Proteins in conditioned medium of human MIA PaCa-2 pancreatic cancer cells (1 to 260 of 2609)

MIA PaCa-2 is a human pancreatic carcinoma cell line with a largely mesenchymal-like, vimentin-rich phenotype. Medium conditioned by cells transfected with a non-targeting control siRNA was collected and its proteins were profiled by label-free mass spectrometry.

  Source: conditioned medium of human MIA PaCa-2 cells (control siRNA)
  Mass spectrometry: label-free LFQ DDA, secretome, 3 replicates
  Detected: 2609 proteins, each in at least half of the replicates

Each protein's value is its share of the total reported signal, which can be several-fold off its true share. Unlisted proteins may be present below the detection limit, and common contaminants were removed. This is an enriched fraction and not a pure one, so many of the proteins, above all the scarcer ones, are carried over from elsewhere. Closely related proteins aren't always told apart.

ACTG1/ACTB (Actin, cytoplasmic 2): 1.8%, annotated in: cytoplasm and cytoskeleton; COL1A2 (Collagen alpha-2(I) chain): 1.7%, annotated in: secreted and extracellular space; HSPA8 (Heat shock cognate 71 kDa protein): 1.6%, annotated in: cytoplasm and melanosome; HSP90AB1 (Heat shock protein HSP 90-beta): 1.6%, annotated in: cytoplasm and melanosome; VIM (Vimentin): 1.4%, annotated in: cytoplasm and cytoskeleton; TIMP1 (Metalloproteinase inhibitor 1): 1.4%, annotated in: secreted; TPI1 (Triosephosphate isomerase): 1.4%, annotated in: cytoplasm; LOXL2 (Lysyl oxidase homolog 2): 1.4%, annotated in: secreted and extracellular space; APP (Amyloid-beta precursor protein): 1.4%, annotated in: cell membrane and membrane; ENO1 (Alpha-enolase): 1.3%, annotated in: cytoplasm and cell membrane; GSN (Gelsolin): 1.2%, annotated in: cytoplasm and cytoskeleton; NPM1 (Nucleophosmin): 1.2%, annotated in: nucleus and nucleolus; CFL1 (Cofilin-1): 1.1%, annotated in: nucleus and cytoplasm; GAPDH (Glyceraldehyde-3-phosphate dehydrogenase): 1%, annotated in: cytoplasm and cytosol; PSAP (Prosaposin): 0.95%, annotated in: lysosome and secreted; PKM (Pyruvate kinase PKM): 0.94%, annotated in: cytoplasm and nucleus.
ACTN4 (Alpha-actinin-4): 0.83%, annotated in: nucleus and cytoplasm; PTX3 (Pentraxin-related protein PTX3): 0.82%, annotated in: secreted; CTSD (Cathepsin D): 0.82%, annotated in: lysosome and melanosome; ALDOA (Fructose-bisphosphate aldolase A): 0.81%, annotated in: cytoplasm and myofibril; TIMP2 (Metalloproteinase inhibitor 2): 0.75%, annotated in: secreted; HSP90AA1 (Heat shock protein HSP 90-alpha): 0.75%, annotated in: nucleus and cytoplasm; YWHAE (14-3-3 protein epsilon): 0.72%, annotated in: nucleus and cytoplasm; HSPG2 (Basement membrane-specific heparan sulfate proteoglycan core protein): 0.72%, annotated in: secreted and extracellular space; PLAU (Urokinase-type plasminogen activator): 0.71%, annotated in: secreted; HNRNPA2B1 (Heterogeneous nuclear ribonucleoproteins A2/B1): 0.71%, annotated in: nucleus and nucleoplasm; PPIA (Peptidyl-prolyl cis-trans isomerase A): 0.7%, annotated in: cytoplasm and secreted; NME2 (Nucleoside diphosphate kinase B): 0.7%, annotated in: cytoplasm and cell projection; NCL (Nucleolin): 0.68%, annotated in: nucleus and nucleolus; FLNB (Filamin-B): 0.68%, annotated in: cytoplasm and cell cortex; PGK1 (Phosphoglycerate kinase 1): 0.64%, annotated in: cytoplasm and cytosol; EEF1A1/EEF1A1P5 (Elongation factor 1-alpha 1): 0.64%, annotated in: cytoplasm and nucleus.
EEF2 (Elongation factor 2): 0.62%, annotated in: cytoplasm and nucleus; PFN1 (Profilin-1): 0.62%, annotated in: cytoplasm and cytoskeleton; CD44 (CD44 antigen): 0.61%, annotated in: cell membrane and cell projection; VCL (Vinculin): 0.59%, annotated in: cell membrane and cell junction; PRDX1 (Peroxiredoxin-1): 0.58%, annotated in: cytoplasm and melanosome; S100A6 (Protein S100-A6): 0.57%, annotated in: nucleus and cytoplasm; LMNA (Prelamin-A/C): 0.55%, annotated in: nucleus and nucleoplasm; CLSTN1 (Calsyntenin-1): 0.54%, annotated in: postsynaptic cell membrane and endoplasmic reticulum; B2M (Beta-2-microglobulin): 0.54%, annotated in: secreted and cell surface; MT2A/MT1G (Metallothionein-2): 0.53%; SERPINF1 (Pigment epithelium-derived factor): 0.53%, annotated in: secreted and melanosome; PPIB (Peptidyl-prolyl cis-trans isomerase B): 0.52%, annotated in: virion and endoplasmic reticulum; COL5A2 (Collagen alpha-2(V) chain): 0.52%, annotated in: secreted and extracellular space; CALM3/CALM2/CALM1 (Calmodulin-3): 0.51%, annotated in: cytoplasm and cytoskeleton; KRT8 (Keratin, type II cytoskeletal 8): 0.49%, annotated in: cytoplasm and nucleus; SEMA3A (Semaphorin-3A): 0.46%, annotated in: secreted.
COL6A1 (Collagen alpha-1(VI) chain): 0.44%, annotated in: secreted and extracellular space; ALDH1A1 (Aldehyde dehydrogenase 1A1): 0.44%, annotated in: cytoplasm and cytosol; TFRC (Transferrin receptor protein 1): 0.41%, annotated in: cell membrane and melanosome; UBA1 (Ubiquitin-like modifier-activating enzyme 1): 0.39%, annotated in: cytoplasm and mitochondrion; VCP (Transitional endoplasmic reticulum ATPase): 0.38%, annotated in: cytoplasm and cytosol; HSPA4 (Heat shock 70 kDa protein 4): 0.36%, annotated in: cytoplasm; SOD1 (Superoxide dismutase [Cu-Zn]): 0.35%, annotated in: cytoplasm and nucleus; YWHAG (14-3-3 protein gamma): 0.35%, annotated in: cytoplasm and cytosol; TUBA1C (Tubulin alpha-1C chain): 0.35%, annotated in: cytoplasm and cytoskeleton; FLNA (Filamin-A): 0.34%, annotated in: cytoplasm and cell cortex; STIP1 (Stress-induced-phosphoprotein 1): 0.34%, annotated in: cytoplasm and nucleus; LGALS1 (Galectin-1): 0.34%, annotated in: secreted and extracellular space; CAP1 (Adenylyl cyclase-associated protein 1): 0.32%, annotated in: cell membrane; PTMA (Prothymosin alpha): 0.31%, annotated in: nucleus; PYGB (Glycogen phosphorylase, brain form): 0.3%; TPM3 (Tropomyosin 3): 0.3%.
HSPA5 (Endoplasmic reticulum chaperone BiP): 0.3%, annotated in: endoplasmic reticulum and melanosome; CALR (Calreticulin): 0.29%, annotated in: endoplasmic reticulum and cytoplasm; GPI (Glucose-6-phosphate isomerase): 0.29%, annotated in: cytoplasm and secreted; GOLM1 (Golgi membrane protein 1): 0.29%, annotated in: Golgi; HNRNPA1/HNRNPA1L2/HNRNPA1L3 (Heterogeneous nuclear ribonucleoprotein A1): 0.29%, annotated in: nucleus and cytoplasm; NUCB1 (Nucleobindin-1): 0.29%, annotated in: Golgi and cytoplasm; QSOX1 (Sulfhydryl oxidase 1): 0.29%, annotated in: Golgi and secreted; LDHA (L-lactate dehydrogenase A chain): 0.28%, annotated in: cytoplasm; MSN (Moesin): 0.28%, annotated in: cell membrane and cytoplasm; MYH9 (Myosin-9): 0.28%, annotated in: cytoplasm and cytoskeleton; TKT (Transketolase): 0.27%; KRT18 (Keratin, type I cytoskeletal 18): 0.27%, annotated in: nucleus and cytoplasm; GSTP1 (Glutathione S-transferase P): 0.26%, annotated in: cytoplasm and mitochondrion; NPC2 (NPC intracellular cholesterol transporter 2): 0.26%, annotated in: secreted and endoplasmic reticulum; GDI2 (Rab GDP dissociation inhibitor beta): 0.26%, annotated in: cytoplasm and membrane; CTSC (Dipeptidyl peptidase 1): 0.26%, annotated in: lysosome.
AGRN (Agrin): 0.26%, annotated in: secreted and extracellular space; S100A4 (Protein S100-A4): 0.26%, annotated in: secreted and nucleus; EZR (Ezrin): 0.25%, annotated in: apical cell membrane and cell projection; APLP2 (Amyloid beta precursor like protein 2): 0.25%, annotated in: cell membrane and nucleus; S100A11 (Protein S100-A11): 0.24%, annotated in: cytoplasm and nucleus; PGAM1 (Phosphoglycerate mutase 1): 0.24%; CD109 (CD109 antigen): 0.24%, annotated in: cell membrane; IGFBP6 (Insulin-like growth factor-binding protein 6): 0.24%, annotated in: secreted; PTPRF (Receptor-type tyrosine-protein phosphatase F): 0.23%, annotated in: membrane; GRN (Progranulin): 0.23%, annotated in: secreted and lysosome; CXCL8 (Interleukin-8): 0.23%, annotated in: secreted; PLEC (Plectin): 0.23%, annotated in: cytoplasm and cytoskeleton; GLG1 (Golgi apparatus protein 1): 0.23%, annotated in: Golgi and cytoplasm; IGFBP4 (Insulin-like growth factor-binding protein 4): 0.22%, annotated in: secreted; P4HB (Protein disulfide-isomerase): 0.22%, annotated in: endoplasmic reticulum and melanosome; DAG1 (Dystroglycan 1): 0.22%, annotated in: secreted and extracellular space.
SYNCRIP (Heterogeneous nuclear ribonucleoprotein Q): 0.21%, annotated in: cytoplasm and microsome; CLU (Clusterin): 0.21%, annotated in: secreted and cytoplasm; PLOD3 (Multifunctional procollagen lysine hydroxylase and glycosyltransferase LH3): 0.21%, annotated in: rough endoplasmic reticulum and endoplasmic reticulum; PRCP (Lysosomal Pro-X carboxypeptidase): 0.21%, annotated in: lysosome; CCT8 (T-complex protein 1 subunit theta): 0.21%, annotated in: cytoplasm and cytoskeleton; EEF1G (Elongation factor 1-gamma): 0.21%; CCT2 (T-complex protein 1 subunit beta): 0.21%, annotated in: cytoplasm; YWHAQ (14-3-3 protein theta): 0.2%, annotated in: cytoplasm; FN1 (Fibronectin): 0.2%, annotated in: secreted and extracellular space; HMGB1/HMGB1P1 (High mobility group protein B1): 0.2%, annotated in: nucleus and chromosome; PARK7 (Parkinson disease protein 7): 0.2%, annotated in: cell membrane and cytoplasm; PLOD1 (Procollagen-lysine,2-oxoglutarate 5-dioxygenase 1): 0.19%, annotated in: rough endoplasmic reticulum membrane; TUBB2A (Tubulin beta-2A chain): 0.19%, annotated in: cytoplasm and cytoskeleton; YWHAZ (14-3-3 protein zeta/delta): 0.19%, annotated in: cytoplasm and melanosome; PEBP1 (Phosphatidylethanolamine-binding protein 1): 0.19%, annotated in: cytoplasm; FKBP4 (Peptidyl-prolyl cis-trans isomerase FKBP4): 0.19%, annotated in: cytoplasm and cytosol.
TPT1 (Translationally-controlled tumor protein): 0.19%, annotated in: cytoplasm; EIF5A/EIF5AL1 (Eukaryotic translation initiation factor 5A-1): 0.19%, annotated in: cytoplasm and nucleus; AHCY (Adenosylhomocysteinase): 0.18%, annotated in: cytoplasm and melanosome; CST3 (Cystatin-C): 0.18%, annotated in: secreted; FASN (Fatty acid synthase): 0.18%, annotated in: cytoplasm and melanosome; CLTC (Clathrin heavy chain 1): 0.18%, annotated in: cytoplasmic vesicle membrane and membrane; HEXB (Beta-hexosaminidase subunit beta): 0.18%, annotated in: lysosome and cytoplasmic vesicle; CSF1 (Macrophage colony-stimulating factor 1): 0.18%, annotated in: cell membrane and secreted; SEMA3C (Semaphorin-3C): 0.18%, annotated in: secreted; HSPD1 (60 kDa heat shock protein, mitochondrial): 0.17%, annotated in: mitochondrion; RPLP2 (Large ribosomal subunit protein P2): 0.17%; RPS27A (Ubiquitin-ribosomal protein eS31 fusion protein): 0.17%, annotated in: cytoplasm and nucleus; TPP1 (Tripeptidyl-peptidase 1): 0.17%, annotated in: lysosome and melanosome; TBCA (Tubulin-specific chaperone A): 0.17%, annotated in: cytoplasm and cytoskeleton; COL6A3 (Collagen alpha-3(VI) chain): 0.17%, annotated in: secreted and extracellular space; HNRNPC (Heterogeneous nuclear ribonucleoprotein C): 0.17%.
TFPI (Tissue factor pathway inhibitor): 0.17%, annotated in: secreted and microsome membrane; GLO1 (Lactoylglutathione lyase): 0.17%; TAGLN2 (Transgelin-2): 0.17%; TXN (Thioredoxin): 0.17%, annotated in: nucleus and cytoplasm; UAP1 (UDP-N-acetylhexosamine pyrophosphorylase): 0.16%, annotated in: cytoplasm and cytosol; MDH2 (Malate dehydrogenase, mitochondrial): 0.16%, annotated in: mitochondrion; ACTN1 (Alpha-actinin-1): 0.16%, annotated in: cytoplasm and cytoskeleton; SRGN (Serglycin): 0.16%, annotated in: cytoplasmic granule and cytolytic granule; CCT5 (T-complex protein 1 subunit epsilon): 0.16%, annotated in: cytoplasm and cytoskeleton; KPNB1 (Importin subunit beta-1): 0.16%, annotated in: cytoplasm and nucleus; SET/SETSIP (Protein SET): 0.16%, annotated in: cytoplasm and cytosol; TALDO1 (Transaldolase): 0.16%, annotated in: nucleus and cytoplasm; DPYSL2 (Dihydropyrimidinase-related protein 2): 0.16%, annotated in: cytoplasm and cytosol; SERPINA3 (Alpha-1-antichymotrypsin): 0.15%, annotated in: secreted; RNH1 (Ribonuclease inhibitor): 0.15%, annotated in: cytoplasm and nucleus; PDIA4 (Protein disulfide-isomerase A4): 0.15%, annotated in: endoplasmic reticulum and melanosome.
HNRNPD (Heterogeneous nuclear ribonucleoprotein D0): 0.15%, annotated in: nucleus and cytoplasm; PRDX6 (Peroxiredoxin-6): 0.15%, annotated in: cytoplasm and lysosome; DDB1 (DNA damage-binding protein 1): 0.15%, annotated in: cytoplasm and nucleus; CCN1 (CCN family member 1): 0.14%, annotated in: secreted; COL18A1 (Collagen alpha-1(XVIII) chain): 0.14%, annotated in: secreted and extracellular space; CCT3 (T-complex protein 1 subunit gamma): 0.14%, annotated in: cytoplasm; TLN1 (Talin-1): 0.14%, annotated in: cell projection and ruffle membrane; GGH (Gamma-glutamyl hydrolase): 0.14%, annotated in: secreted and extracellular space; PRPF19 (Pre-mRNA-processing factor 19): 0.14%, annotated in: nucleus and nucleoplasm; HSPA1B/HSPA1A (Heat shock 70 kDa protein 1B): 0.14%, annotated in: cytoplasm and cytoskeleton; GARS1 (Glycine--tRNA ligase): 0.14%, annotated in: cytoplasm and cell projection; H2BC13/H2BC14/H2BC15/… (Histone H2B type 1-L): 0.14%, annotated in: nucleus and chromosome; HNRNPK (Heterogeneous nuclear ribonucleoprotein K): 0.13%, annotated in: cytoplasm and nucleus; SPTAN1 (Spectrin alpha chain, non-erythrocytic 1): 0.13%, annotated in: cytoplasm and cytoskeleton; TMSB4X (Thymosin beta-4): 0.13%, annotated in: cytoplasm and cytoskeleton; PDCD6IP (Programmed cell death 6-interacting protein): 0.13%, annotated in: cytoplasm and cytosol.
IQGAP1 (Ras GTPase-activating-like protein IQGAP1): 0.13%, annotated in: cell membrane and nucleus; HSPH1 (Heat shock protein 105 kDa): 0.13%, annotated in: cytoplasm; TNFRSF6B (Tumor necrosis factor receptor superfamily member 6B): 0.13%, annotated in: secreted; MIF (Macrophage migration inhibitory factor): 0.13%, annotated in: secreted and cytoplasm; CLIC1 (Chloride intracellular channel protein 1): 0.13%, annotated in: nucleus and cytoplasm; H4C1 (Histone H4): 0.12%, annotated in: nucleus and chromosome; CCT6A (T-complex protein 1 subunit zeta): 0.12%, annotated in: cytoplasm; PPA1 (Inorganic pyrophosphatase): 0.12%, annotated in: cytoplasm; FUCA2 (Plasma alpha-L-fucosidase): 0.12%, annotated in: secreted; PTBP1 (Polypyrimidine tract-binding protein 1): 0.12%, annotated in: nucleus; COTL1 (Coactosin-like protein): 0.12%, annotated in: cytoplasm and cytoskeleton; LGALS3 (Galectin-3): 0.12%, annotated in: cytoplasm and nucleus; HSP90B1 (Endoplasmin): 0.12%, annotated in: endoplasmic reticulum and sarcoplasmic reticulum lumen; CCT4 (T-complex protein 1 subunit delta): 0.12%, annotated in: cytoplasm and melanosome; ILF3 (Interleukin enhancer-binding factor 3): 0.12%, annotated in: nucleus and nucleolus; PCNA (Proliferating cell nuclear antigen): 0.11%, annotated in: nucleus.
RPS12 (Small ribosomal subunit protein eS12): 0.11%, annotated in: cytoplasm and nucleus; PCMT1 (Protein-L-isoaspartate(D-aspartate) O-methyltransferase): 0.11%, annotated in: cytoplasm and cytosol; LMNB1 (Lamin-B1): 0.11%, annotated in: nucleus; LAMC1 (Laminin subunit gamma-1): 0.11%, annotated in: secreted and extracellular space; DBI (Acyl-CoA-binding protein): 0.11%, annotated in: endoplasmic reticulum and Golgi; HNRNPU (Heterogeneous nuclear ribonucleoprotein U): 0.11%, annotated in: nucleus and chromosome; AHSA1 (Activator of 90 kDa heat shock protein ATPase homolog 1): 0.11%, annotated in: cytoplasm and cytosol; PGD (6-phosphogluconate dehydrogenase, decarboxylating): 0.11%, annotated in: cytoplasm; TCP1 (T-complex protein 1 subunit alpha): 0.11%, annotated in: cytoplasm and cytosol; TXNRD1 (Thioredoxin reductase 1, cytoplasmic): 0.11%, annotated in: cytoplasm and nucleus; PRNP (Major prion protein): 0.11%, annotated in: cell membrane and Golgi; CSTB (Cystatin-B): 0.11%, annotated in: cytoplasm and nucleus; CXCL1 (Growth-regulated alpha protein): 0.11%, annotated in: secreted; NBL1 (Neuroblastoma suppressor of tumorigenicity 1): 0.11%, annotated in: secreted; EGFR (Epidermal growth factor receptor): 0.11%, annotated in: cell membrane and endoplasmic reticulum; PA2G4 (Proliferation-associated protein 2G4): 0.1%, annotated in: cytoplasm and nucleus.
CACYBP (Calcyclin-binding protein): 0.1%, annotated in: nucleus and cytoplasm; SDF4 (45 kDa calcium-binding protein): 0.1%, annotated in: Golgi and cytoplasm; IGF2R (Cation-independent mannose-6-phosphate receptor): 0.1%, annotated in: Golgi and endosome membrane; RACK1 (Small ribosomal subunit protein RACK1): 0.1%, annotated in: cell membrane and cytoplasm; HDGF (Hepatoma-derived growth factor): 0.1%, annotated in: nucleus and cytoplasm; SERBP1 (SERPINE1 mRNA-binding protein 1): 0.1%, annotated in: cytoplasm and nucleus; PSMA1 (Proteasome subunit alpha type-1): 0.1%, annotated in: cytoplasm and nucleus; LDLR (Low-density lipoprotein receptor): 0.099%, annotated in: cell membrane and membrane; PLTP (Phospholipid transfer protein): 0.099%, annotated in: secreted and nucleus; MYL6 (Myosin light chain 6): 0.099%; WDR1 (WD repeat-containing protein 1): 0.098%, annotated in: cytoplasm and cytoskeleton; ADGRG6 (Adhesion G-protein coupled receptor G6): 0.098%, annotated in: cell membrane; RBBP7 (Histone-binding protein RBBP7): 0.097%, annotated in: nucleus; NPEPPS (Puromycin-sensitive aminopeptidase): 0.096%, annotated in: cytoplasm and cytosol; CTSB (Cathepsin B): 0.096%, annotated in: lysosome and melanosome; PDIA3 (Protein disulfide-isomerase A3): 0.096%, annotated in: endoplasmic reticulum and melanosome.
HNRNPAB (Heterogeneous nuclear ribonucleoprotein A/B): 0.095%, annotated in: nucleus and cytoplasm; TPR (Nucleoprotein TPR): 0.095%, annotated in: nucleus and nuclear pore complex; CXCL5 (C-X-C motif chemokine 5): 0.095%, annotated in: secreted; EIF4A1 (Eukaryotic initiation factor 4A-I): 0.095%, annotated in: cytoplasm and perinuclear region; ARHGDIA (Rho GDP-dissociation inhibitor 1): 0.094%, annotated in: cytoplasm; MDH1 (Malate dehydrogenase, cytoplasmic): 0.094%, annotated in: cytoplasm and cytosol; GOT2 (Aspartate aminotransferase, mitochondrial): 0.093%, annotated in: mitochondrion and cell membrane; PRDX2 (Peroxiredoxin-2): 0.092%, annotated in: cytoplasm; SPTBN1 (Spectrin beta chain, non-erythrocytic 1): 0.089%, annotated in: cytoplasm and cytoskeleton; PSMA5 (Proteasome subunit alpha type-5): 0.089%, annotated in: cytoplasm and nucleus; WARS1 (Tryptophan--tRNA ligase, cytoplasmic): 0.089%, annotated in: cytoplasm; CTSZ (Cathepsin Z): 0.088%, annotated in: lysosome; CAPZB (F-actin-capping protein subunit beta): 0.087%, annotated in: cytoplasm and cytoskeleton; PLS3 (Plastin-3): 0.087%, annotated in: cytoplasm; PSMA4 (Proteasome subunit alpha type-4): 0.087%, annotated in: cytoplasm and nucleus; CD9 (CD9 antigen): 0.087%, annotated in: cell membrane and membrane.
PABPC1/PABPC3 (Polyadenylate-binding protein 1): 0.085%, annotated in: cytoplasm and stress granule; PSAT1 (Phosphoserine aminotransferase): 0.084%; SFPQ (Splicing factor, proline- and glutamine-rich): 0.084%, annotated in: nucleus and cytoplasm; VEGFC (Vascular endothelial growth factor C): 0.083%, annotated in: secreted; MAN2A1 (Alpha-mannosidase 2): 0.083%, annotated in: Golgi; PREP (Prolyl endopeptidase): 0.083%, annotated in: cytoplasm; CNBP (CCHC-type zinc finger nucleic acid binding protein): 0.082%, annotated in: nucleus and cytoplasm; GOT1 (Aspartate aminotransferase, cytoplasmic): 0.082%, annotated in: cytoplasm; GLA (Alpha-galactosidase A): 0.082%, annotated in: lysosome; CTSA (Lysosomal protective protein): 0.082%, annotated in: lysosome; FAM3C (Protein FAM3C): 0.082%, annotated in: secreted and cytoplasmic vesicle; UBE2L3/UBE2L5 (Ubiquitin-conjugating enzyme E2 L3): 0.081%, annotated in: nucleus and cytoplasm; IPO5 (Importin-5): 0.081%, annotated in: cytoplasm and nucleus; PPP2R1A (Serine/threonine-protein phosphatase 2A 65 kDa regulatory subunit A alpha isoform): 0.081%, annotated in: cytoplasm and nucleus; SMS (Spermine synthase): 0.081%; ACTC1/ACTG2/ACTA2 (Actin, alpha cardiac muscle 1): 0.08%, annotated in: cytoplasm and cytoskeleton.
LIPA (Lysosomal acid lipase/cholesteryl ester hydrolase): 0.079%, annotated in: lysosome; CRIM1 (Cysteine-rich motor neuron 1 protein): 0.079%, annotated in: secreted and cell membrane; RBMX (RNA-binding motif protein, X chromosome): 0.079%, annotated in: nucleus; LGMN (Legumain): 0.079%, annotated in: lysosome; PSMA3 (Proteasome subunit alpha type-3): 0.078%, annotated in: cytoplasm and nucleus; DDX39B (Spliceosome RNA helicase DDX39B): 0.078%, annotated in: nucleus and cytoplasm; HSPA13 (Heat shock 70 kDa protein 13): 0.078%, annotated in: microsome and endoplasmic reticulum; NT5E (5'-nucleotidase): 0.077%, annotated in: cell membrane; CTSL (Procathepsin L): 0.077%, annotated in: lysosome and apical cell membrane; PRKCSH (Glucosidase 2 subunit beta): 0.077%, annotated in: endoplasmic reticulum; NUDC (Nuclear migration protein nudC): 0.077%, annotated in: cytoplasm and cytoskeleton; NUCKS1 (Nuclear ubiquitous casein and cyclin-dependent kinase substrate 1): 0.076%, annotated in: nucleus and chromosome; DKK1 (Dickkopf-related protein 1): 0.076%, annotated in: secreted; RAI1 (Retinoic acid-induced protein 1): 0.076%, detected in 2 of 3, annotated in: cytoplasm and nucleus; FBLN1 (Fibulin-1): 0.075%, annotated in: secreted and extracellular space; AXL (Tyrosine-protein kinase receptor UFO): 0.075%, annotated in: cell membrane.
EIF3B (Eukaryotic translation initiation factor 3 subunit B): 0.075%, annotated in: cytoplasm and stress granule; AP2B1 (AP-2 complex subunit beta): 0.075%, annotated in: cell membrane and membrane; KHSRP (Far upstream element-binding protein 2): 0.075%, annotated in: nucleus and cytoplasm; GAA (Lysosomal alpha-glucosidase): 0.074%, annotated in: lysosome.

Beside secreted proteins such as TIMP1, TIMP2, LOXL2, PTX3, urokinase (PLAU) and perlecan (HSPG2), the medium holds abundant cytoplasmic proteins such as actin, HSP70/HSP90 chaperones and glycolytic enzymes. These most likely come from cell lysis or extracellular vesicles rather than classical secretion.